**Homo sapiens HSPA13 Heat shock 70 kDa protein 13 [P48723] (entries 1 to 239 of 719)**

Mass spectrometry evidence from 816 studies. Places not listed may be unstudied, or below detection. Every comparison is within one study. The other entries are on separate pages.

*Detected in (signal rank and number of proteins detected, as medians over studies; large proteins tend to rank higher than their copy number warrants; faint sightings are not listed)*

• seminal plasma: no. 240 of 780 (1 study)
• semen: no. 310 of 1300 (2 studies, 140 to 490)
• TT cells: no. 1100 of 8100 (1 study)
• vitreous humor: no. 300 of 600 (4 studies, 170 to 350)
• COR-L24 cells: no. 1200 of 8500 (1 study)
• aqueous humor: no. 350 of 740 (6 studies, 270 to 430)
• H4 cells: no. 940 of 5100 (1 study)
• NP/inner annulus fibrosus: no. 420 of 990 (1 study)
• iPSC-derived endothelial cells: no. 1200 of 6700 (1 study)
• SaOS-2 cells: no. 1100 of 5400 (2 studies, 630 to 1600)
• tear fluid: no. 790 of 2700 (6 studies, 310 to 1500)
• iPSC-derived neural cells: no. 1400 of 8300 (1 study)
• dentate gyrus: no. 1100 of 4900 (1 study)
• OVCAR-8 cells: no. 1200 of 6000 (3 studies, 760 to 1400)
• MDA-MB-231-LM2 cells: no. 1200 of 5600 (1 study)
• U-87 MG cells: no. 1400 of 7400 (3 studies, 1300 to 2100)
• neurons: no. 1300 of 5800 (1 study)
• neural stem cells: no. 1600 of 8400 (2 studies, 1500 to 1700)
• OV231 cells: no. 1500 of 7200 (1 study)
• craniopharyngioma: no. 1000 of 3600 (1 study)
• double-positive cells: no. 1300 of 5800 (1 study)
• glioblastoma cells: no. 1400 of 6800 (4 studies, 220 to 2600)
• OVCAR-3 cells: no. 1600 of 8700 (2 studies, 1400 to 1900)
• induced neurons: no. 1400 of 5900 (5 studies, 890 to 2700)
• telencephalic organoids: no. 1400 of 5900 (1 study)
• metastatic pancreatic ductal adenocarcinoma tumor: no. 1500 of 7000 (1 study)
• DKFZ-BT66 cells: no. 1400 of 5700 (1 study)
• LX-2 cells: no. 1600 of 7300 (2 studies, 1100 to 2200)
• cholangiocytes: no. 1700 of 7500 (1 study)
• temporal cortex: no. 1300 of 4800 (2 studies, 350 to 2300)
• cerebrospinal fluid: no. 670 of 1200 (9 studies, middle half 520 to 800)
• 1BR3-hTERT cells: no. 1700 of 7400 (1 study)
• iPSC-derived neuronal cells: no. 1700 of 7600 (1 study)
• DKFZ-BT40 cells: no. 1500 of 5600 (1 study)
• NB1 cells: no. 1800 of 8300 (2 studies, 1700 to 1900)
• iPSC-derived midbrain dopaminergic neurons: no. 1600 of 6800 (2 studies, 1400 to 1900)
• AML cells: no. 1600 of 6000 (3 studies, 1100 to 4200)
• 1321N1 cells: no. 2100 of 11000 (1 study)
• PEO1 cells: no. 1600 of 6300 (1 study)
• Flp-In T-REx 293 cells: no. 1900 of 8300 (1 study)
• sperm: no. 1400 of 4500 (6 studies, 410 to 3200)
• EA.hy926 cells: no. 1800 of 7900 (2 studies, 1400 to 2300)
• RD cells: no. 1800 of 7700 (2 studies)
• iPSC-derived dopaminergic neurons: no. 2000 of 8800 (1 study)
• RPMI-8226 cells: no. 1600 of 6200 (2 studies, 1600 to 1700)
• GSC456 glioblastoma stem cells: no. 1800 of 7000 (1 study)
• iPSC-derived neurons: no. 1800 of 6800 (6 studies, 1200 to 2800)
• fibroblasts (Homo sapiens with human cytomegalovirus): no. 1700 of 6600 (1 study)
• HSMM-C3 cells: no. 1400 of 4100 (1 study)
• HFFF-TERT fibroblasts (Homo sapiens with human cytomegalovirus): no. 1600 of 5800 (1 study)
• lymphoma cell lines: no. 2100 of 9100 (1 study)
• neural progenitor cells: no. 1700 of 6500 (4 studies, 1300 to 2700)
• differentiated neural progenitor cells: no. 1700 of 5900 (1 study)
• bone marrow plasma cells: no. 1500 of 4900 (2 studies, 1500 to 1600)
• Patu-T cells: no. 1100 of 2800 (1 study)
• NCI-H660 cells: no. 2100 of 9500 (1 study)
• astrocytes: no. 1600 of 5600 (1 study)
• pancreatic β-like cell spheroids: no. 1100 of 2400 (1 study)
• ERα-CALUX cells: no. 1500 of 4700 (1 study)
• SU.86.86 cells: no. 2000 of 7900 (1 study)
• fibroblasts (Homo sapiens with Human betaherpesvirus 5): no. 1900 of 6900 (1 study)
• cortical organoids: no. 1600 of 4900 (4 studies, 1500 to 1700)
• HMC3 cells: no. 2100 of 8100 (2 studies, 970 to 3200)
• medulloblastoma tumor: no. 2100 of 8300 (1 study)
• Hs 578T cells: no. 1800 of 5600 (2 studies, 1100 to 2400)
• iPSC-derived astrocytes (Homo sapiens with JC polyomavirus): no. 2000 of 7600 (1 study)
• diffuse intrinsic pontine glioma cells: no. 1300 of 3300 (1 study)
• Ewing sarcoma cells: no. 2000 of 7300 (1 study)
• bone marrow mesenchymal stem cells: no. 1800 of 5500 (2 studies, 1600 to 2000)
• giant cell tumor of bone cells: no. 2000 of 7000 (1 study)
• SK-BR-3 cells: no. 1800 of 5600 (1 study)
• T24 cells: no. 2100 of 7700 (2 studies, 1800 to 2500)
• astrocytes (Homo sapiens with Human immunodeficiency virus 1 with Severe acute respiratory syndrome coronavirus 2): no. 1800 of 5600 (1 study)
• NT2 cells: no. 1900 of 6100 (2 studies, 1400 to 2400)
• amygdala: no. 1000 of 1700 (1 study)
• amniotic fluid: no. 1000 of 1700 (2 studies, 960 to 1100)
• MEG-01 cells: no. 2100 of 7300 (2 studies, 1900 to 2400)
• sputum: no. 1100 of 1900 (2 studies, 1000 to 1200)
• cortical neurons: no. 1200 of 2200 (1 study)
• astrocytes (Homo sapiens with Severe acute respiratory syndrome coronavirus 2): no. 1900 of 5600 (1 study)
• urothelial tumor cells: no. 1500 of 3700 (1 study)
• neuroepithelial stem cells: no. 1400 of 3200 (1 study)
• blood outgrowth endothelial cells: no. 2300 of 8300 (1 study)
• DU145 cells: no. 2000 of 6200 (2 studies, 1600 to 2400)
• granulosa cells: no. 1700 of 4600 (3 studies, 1400 to 2000)
• LP-1 cells: no. 2300 of 8100 (1 study)
• SK-MEL-28 cells: no. 2700 of 11000 (1 study)
• iPSC-derived midbrain progenitor cells: no. 2100 of 6700 (1 study)
• D283 Med cells: no. 2500 of 9600 (1 study)
• AMO-1 cells: no. 1900 of 5300 (1 study)
• myotubes: no. 1300 of 2500 (1 study)
• A1847 cells: no. 1700 of 4400 (1 study)
• pancreatic islets: no. 1800 of 4700 (3 studies, 1700 to 1800)
• HL-60 cells: no. 1900 of 5400 (3 studies, 860 to 3200)
• WM239A cells: no. 2200 of 7200 (1 study)
• cancer cell lines: no. 2200 of 6900 (2 studies, 1600 to 2800)
• hepatic stellate cells: no. 2100 of 6400 (1 study)
• SW1463 cells: no. 2400 of 8600 (1 study)
• iPSC-derived cortical neurons: no. 2000 of 5500 (2 studies, 1800 to 2100)
• HUVEC: no. 2300 of 7500 (4 studies, 1800 to 3300)
• pancreatic cancer cells: no. 2100 of 6300 (3 studies, 2000 to 4200)
• coronary artery endothelial cells: no. 1900 of 4700 (3 studies, 1300 to 2700)
• Huh7 cells (Homo sapiens with Severe acute respiratory syndrome coronavirus 2): no. 2400 of 7600 (1 study)
• RH36 cells: no. 1800 of 4300 (1 study)
• differentiated neurons: no. 1500 of 3200 (1 study)
• SW620 cells: no. 2300 of 7200 (2 studies, 1500 to 3200)
• cerebral organoids: no. 2100 of 6100 (7 studies, 1500 to 2900)
• iPSC-derived macrophages: no. 2300 of 7200 (2 studies, 1700 to 2900)
• iPSC-derived cardiac cells: no. 2300 of 6800 (1 study)
• osteoblasts: no. 2300 of 7100 (1 study)
• OPM-2 cells: no. 2500 of 8100 (1 study)
• lung adenocarcinoma cells: no. 2300 of 7100 (2 studies, 2100 to 2500)
• adipose-derived stem cells: no. 1500 of 3100 (1 study)
• Ramos cells: no. 2200 of 6600 (3 studies, 2200 to 2300)
• medulloblastoma: no. 2400 of 7700 (2 studies, 2100 to 2800)
• mesangial cells: no. 2300 of 6800 (1 study)
• urothelial tumoroids: no. 1700 of 3800 (1 study)
• ARPE-19 cells: no. 2200 of 6600 (2 studies, 2000 to 2500)
• glioma stem cells: no. 2300 of 7000 (3 studies, 2100 to 2600)
• DLD-1 cells: no. 2600 of 8900 (3 studies, 2300 to 3900)
• iPSC-derived cardiomyocytes: no. 2200 of 6400 (4 studies, 1900 to 2500)
• brainstem organoids: no. 1500 of 3000 (1 study)
• MRC-5 cells (Homo sapiens with Simian adenovirus Y25 with Severe acute respiratory syndrome coronavirus 2): no. 2200 of 5900 (1 study)
• dermal microvascular endothelial cells: no. 2300 of 6700 (2 studies, 1500 to 3100)
• midbrain organoids: no. 2200 of 6300 (1 study)
• MelJuSo cells: no. 2300 of 6700 (1 study)
• temporal lobe: no. 1700 of 3800 (1 study)
• HFE cells: no. 1200 of 1700 (1 study)
• cardiac fibroblasts: no. 1800 of 3900 (1 study)
• osteosarcoma cells: no. 2400 of 7100 (1 study)
• HSC-6 cells: no. 1600 of 3200 (1 study)
• stem cell-derived islets: no. 2000 of 4700 (1 study)
• iPSC-derived cardioids: no. 1900 of 4600 (1 study)
• iPS cells: no. 2400 of 7100 (2 studies, 2000 to 2900)
• 1411H cells: no. 1300 of 2100 (1 study)
• brain endothelial cells: no. 2700 of 8500 (1 study)
• liver endothelial cells: no. 2700 of 8400 (1 study)
• NCI-H2030 cells: no. 2200 of 5600 (2 studies, 2000 to 2300)
• cultured cancer cells: no. 2600 of 8300 (1 study)
• MM.1S cells: no. 2100 of 5400 (7 studies, 1200 to 3100)
• HFF-1 cells (Homo sapiens with Human betaherpesvirus 5): no. 2100 of 5100 (1 study)
• Huh7 cells: no. 2500 of 7400 (9 studies, middle half 2300 to 3100)
• exocrine pancreas: no. 2200 of 5800 (2 studies, 2000 to 2500)
• stem cell-derived cerebral organoids: no. 2200 of 5600 (1 study)
• fibroblasts: no. 2200 of 5700 (6 studies, 1400 to 4700)
• KMS-34 cells: no. 2000 of 4700 (1 study)
• pancreatic duct-like organoids: no. 2100 of 5200 (2 studies, 1900 to 2300)
• aortic endothelial cells: no. 2700 of 8600 (1 study)
• lentoid bodies: no. 2700 of 8700 (1 study)
• cardiac endothelial cells: no. 2700 of 8400 (1 study)
• lung endothelial cells: no. 2800 of 8500 (1 study)
• kidney endothelial cells: no. 2800 of 8500 (1 study)
• cerebellum: no. 1900 of 3900 (1 study)
• HFFF-TERT fibroblasts: no. 2500 of 6900 (2 studies, 1300 to 3800)
• CD4+ T cells: no. 2700 of 7700 (2 studies, 1700 to 3600)
• glioblastoma stem cells: no. 1500 of 2500 (1 study)
• CD8+ T cells: no. 1600 of 2900 (1 study)
• H1299 cells: no. 2600 of 7500 (2 studies, 2400 to 2900)
• HEK293 cells: no. 2600 of 7100 (32 studies, middle half 2100 to 3400)
• HCT-15 cells: no. 2300 of 5900 (2 studies, 2200 to 2500)
• LPS141 cells: no. 2500 of 6600 (1 study)
• MIA PaCa-2 cells: no. 2500 of 6500 (6 studies, 2000 to 3500)
• placenta barrier model: no. 2600 of 7000 (1 study)
• U2OS cells: no. 2500 of 6500 (14 studies, middle half 2000 to 2600)
• HBLAK cells: no. 1500 of 2400 (1 study)
• prostate cancer cells: no. 2800 of 8400 (2 studies, 2700 to 3000)
• HFFF-TERT fibroblasts (Homo sapiens with Vaccinia virus): no. 2600 of 6900 (2 studies, 1400 to 3800)
• nasal mucosa: no. 2000 of 4000 (1 study)
• SH-SY5Y cells: no. 2700 of 7500 (12 studies, middle half 2300 to 3300)
• IMR-32 cells: no. 1700 of 3200 (1 study)
• A375R cells: no. 2300 of 5600 (1 study)
• HT-1080 cells: no. 2500 of 6600 (4 studies, 1400 to 3300)
• NCI-H292 cells: no. 2400 of 6000 (1 study)
• HFFF2 cells (Homo sapiens with Human betaherpesvirus 5): no. 2600 of 6800 (1 study)
• testis: no. 2400 of 5700 (1 study)
• OV81.2 cells: no. 2600 of 7200 (1 study)
• frontal lobe: no. 1700 of 3000 (1 study)
• temporal artery: no. 2000 of 4200 (1 study)
• T cells: no. 2200 of 5100 (3 studies, 2100 to 3000)
• frontal cortex: no. 2300 of 5300 (2 studies, 2100 to 2400)
• AC16 cells: no. 2500 of 6500 (2 studies, 2200 to 2900)
• CD8+ CAR-T cells: no. 2500 of 6400 (1 study)
• PC-3 cells: no. 2500 of 6400 (9 studies, middle half 2300 to 2700)
• SNU-C5 cells (Homo sapiens with Escherichia coli): no. 3000 of 9100 (1 study)
• brain organoids (Homo sapiens with Oropouche virus): no. 2300 of 5200 (1 study)
• KGN cells: no. 2000 of 4100 (3 studies, 1800 to 2500)
• A549 cells (Homo sapiens with Influenza A virus): no. 2900 of 8600 (3 studies, 2900 to 4400)
• LM2 cells: no. 2700 of 7400 (1 study)
• RPE1 cells: no. 2300 of 5100 (2 studies, 2100 to 2500)
• 451Lu cells: no. 2000 of 4000 (1 study)
• lung microvascular endothelial cells: no. 2200 of 4600 (1 study)
• T-ALL cells: no. 2800 of 7500 (1 study)
• Huh7 cells (Homo sapiens with MERS coronavirus): no. 2600 of 6900 (1 study)
• iPSC-derived podocytes: no. 1900 of 3400 (1 study)
• T47D cells: no. 2200 of 4800 (5 studies, 1300 to 3000)
• C-28/I2 cells: no. 2000 of 3800 (1 study)
• 293T cells: no. 2400 of 5400 (2 studies, 1900 to 2800)
• pancreas: no. 2600 of 6400 (3 studies, 1000 to 4100)
• pluripotent stem cell-derived neurons: no. 2100 of 4100 (1 study)
• 293T cells (Homo sapiens with Severe acute respiratory syndrome coronavirus 2): no. 2800 of 7600 (1 study)
• gingival fibroblasts (Homo sapiens with Human alphaherpesvirus 1): no. 2300 of 5200 (1 study)
• NCI-H1650 cells: no. 1900 of 3300 (1 study)
• skin fibroblasts: no. 2200 of 4400 (7 studies, 1600 to 2600)
• parietal cortex: no. 2000 of 3700 (1 study)
• CD4+CCR6+ T cells: no. 2300 of 5000 (1 study)
• BT-549 cells: no. 2700 of 7000 (3 studies, 2400 to 3800)
• valve interstitial cells: no. 2900 of 7600 (1 study)
• umbilical vein endothelial cells: no. 2500 of 5600 (4 studies, 2000 to 3800)
• cancer-associated fibroblasts: no. 2700 of 6700 (2 studies, 810 to 4600)
• endothelial colony forming cells: no. 3000 of 8300 (1 study)
• kidney tubular epithelial cells: no. 3200 of 9200 (1 study)
• NCH82 cells: no. 1700 of 2600 (1 study)
• bone marrow stromal stem cells: no. 2000 of 3700 (1 study)
• LGG275 astrocytoma cells: no. 2400 of 5300 (1 study)
• hippocampus: no. 2200 of 4100 (1 study)
• foreskin fibroblasts: no. 2900 of 7200 (1 study)
• SNU-C5 cells: no. 3000 of 8000 (1 study)
• KYSE-270 cells: no. 3100 of 8300 (1 study)
• pheochromocytoma cells: no. 2000 of 3600 (1 study)
• dermal fibroblasts: no. 2600 of 5700 (8 studies, middle half 2200 to 2900)
• OMM2.5 cells: no. 2000 of 3400 (1 study)
• iPSC-derived myoblasts: no. 2600 of 5700 (1 study)
• HFF-1 cells: no. 2500 of 5400 (3 studies, 2100 to 3300)
• PSN1 cells: no. 3200 of 8900 (1 study)
• A-498 cells: no. 3000 of 7400 (1 study)
• Calu-3 cells: no. 3000 of 7400 (2 studies, 2500 to 3400)
• iPSC-derived astrocytes: no. 2800 of 6800 (4 studies, 1700 to 3700)
• embryoid bodies: no. 2900 of 7200 (1 study)
• NIH:OVCAR-3 cells: no. 2400 of 4900 (1 study)
• MKL-1 cells (Homo sapiens with Merkel cell polyomavirus): no. 2200 of 3900 (1 study)
• low-grade serous ovarian carcinoma cell lines: no. 2600 of 5500 (1 study)
• kidney organoids: no. 2300 of 4200 (1 study)
• C3A cells: no. 2000 of 3400 (1 study)
• prefrontal cortex: no. 3200 of 8500 (1 study)
• lung: no. 3300 of 8800 (3 studies, 2600 to 5100)
• WaGa cells (Homo sapiens with Merkel cell polyomavirus): no. 2200 of 4000 (1 study)
• occipital cortex: no. 2200 of 3800 (1 study)
• aortic valve: no. 2200 of 3800 (1 study)
• patient-derived glioblastoma cells: no. 2200 of 4100 (1 study)